Nascent polypeptide-associated complex subunit alpha (naca) in Xenopus tropicalis

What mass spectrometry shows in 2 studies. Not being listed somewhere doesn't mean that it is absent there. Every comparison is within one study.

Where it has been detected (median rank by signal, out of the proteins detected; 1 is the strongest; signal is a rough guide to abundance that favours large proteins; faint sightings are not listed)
- toe tip | no. 220 of 2300 (1 study)
- toe tip with claw | no. 310 of 2100 (1 study)
- back skin | no. 320 of 2100 (1 study)
- stratum corneum | no. 200 of 290 (1 study)